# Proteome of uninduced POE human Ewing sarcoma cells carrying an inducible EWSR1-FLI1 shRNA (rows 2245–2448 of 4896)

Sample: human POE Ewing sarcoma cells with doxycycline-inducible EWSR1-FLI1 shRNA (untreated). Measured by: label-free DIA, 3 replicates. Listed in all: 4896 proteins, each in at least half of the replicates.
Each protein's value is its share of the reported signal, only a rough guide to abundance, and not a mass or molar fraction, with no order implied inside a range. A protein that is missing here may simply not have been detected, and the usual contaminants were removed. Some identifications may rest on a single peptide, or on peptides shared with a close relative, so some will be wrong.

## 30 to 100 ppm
* AASDHPPT
* AASS
* ABI3
* ACADM
* ADI1
* ADISSP
* AIDA
* AKR7A2
* ALCAM
* ALDH1L2
* ALG9
* ANKRD11
* ANO6
* ANPEP
* ANTXR1
* APOOL
* ARHGAP35
* ARHGDIB
* ARL1
* ARMC10
* ARMC6
* ARPP19
* ATG9A
* ATP2B1
* ATP6AP2
* ATP6V1G1
* ATP6V1H
* ATR
* ATRX
* BAX
* BPTF
* BUB1B
* CAB39
* CARHSP1
* CASP7
* CC2D1B
* CCND1
* CDC27
* CELF1
* CHD5
* CIAO1
* CIT
* CNOT2
* CNPY3
* CRABP1
* DERPC
* DIDO1
* DIMT1
* DIS3L2
* DNAH5
* DNAJA3
* DSG2
* DUS3L
* ECI2
* EHHADH
* EIF4G3
* EMG1
* ENG
* ERF
* ERGIC1
* ERH
* EXOSC6
* FAHD1
* FBN1
* FLAD1
* FOCAD
* GATAD2A
* GCFC2
* GET4
* GGCT
* GGH
* GJA1
* GLB1
* GNA13
* GPX8
* GTF3C2
* H1-4
* HERC4
* HMGA1
* INTS3
* IPO8
* KHDRBS3
* KIF1A
* KIF22
* KIFBP
* KMO
* KMT2C
* LAMC1
* LANCL2
* LDHAL6A
* LSM12
* LUZP1
* LYPLA1
* MAK16
* MAN1A2
* MAP3K21
* MFN2
* MMAB
* MMUT
* MOB4
* MRPL47
* MRPL49
* MRPL9
* MRPS27
* MSTO1
* MTA1
* MTX2
* MUC5B
* NADK2
* NAPG
* NCAPD3
* NCSTN
* NDRG3
* NDUFB8
* NDUFS7
* NF1
* NIPBL
* NKRF
* NOC4L
* NOP14
* NUCB1
* NUFIP2
* NUP37
* OPA1
* OXCT1
* PALS2
* PAPOLA
* PARVA
* PCCA
* PCNP
* PDCD5
* PHKA2
* PIP4K2C
* PITHD1
* POLR2C
* PPIG
* PPIL4
* PPP1R10
* PPP4R2
* PRIM2
* PRRC2B
* PTBP3
* QSOX2
* RAB11FIP1
* RAB3GAP1
* RAB3GAP2
* RALGPS2
* RBM12B
* RBM22
* RBM26
* RBM42
* RFC3
* RNF20
* RP2
* RPA3
* RTCA
* SAR1B
* SBF1
* SDHB
* SEPTIN4
* SGPL1
* SGTB
* SH3GLB1
* SLC16A1
* SLTM
* SNX6
* SOD1
* SPCS3
* SPECC1L
* STK38
* STT3B
* STX12
* STX7
* SUN2
* TACO1
* TANC1
* TAOK1
* TCEA1
* TFCP2
* THOC3
* TIA1
* TMEM30A
* TMX1
* TMX2
* TOE1
* TOMM34
* TOR1AIP1
* TWF2
* TXNL4A
* UBE2T
* UBLCP1
* UIMC1
* UNG
* UQCRFS1
* USP10
* UTP4
* VPS39
* VRK2
* WDR11
* WDR36
* WDR82
* ZMAT2
* ZNF598
* ZNF766